Danio rerio zgc:152830

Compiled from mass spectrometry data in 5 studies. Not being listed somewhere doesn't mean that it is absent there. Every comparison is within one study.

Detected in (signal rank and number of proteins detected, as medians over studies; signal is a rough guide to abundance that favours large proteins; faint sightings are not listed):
larva; #650 of 6000 (1 study)
eye; #500 of 2700 (1 study)
atrium; #740 of 5300 (1 study)
ventricle; #870 of 5000 (1 study)
heart atrium; #380 of 830 (1 study)
heart; #820 of 1200 (1 study)